**H671_2g6353, Alpha-aminoadipic semialdehyde dehydrogenase-like protein in Cricetulus griseus**

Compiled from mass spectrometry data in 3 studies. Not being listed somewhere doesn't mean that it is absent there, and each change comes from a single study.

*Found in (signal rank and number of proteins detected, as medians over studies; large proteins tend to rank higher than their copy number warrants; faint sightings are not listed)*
* CHO-K1 cells [no. 440 of 910 (1 study)]
* CHO cells [no. 530 of 1100 (1 study)]
* V79 cells [no. 810 of 2200 (1 study)]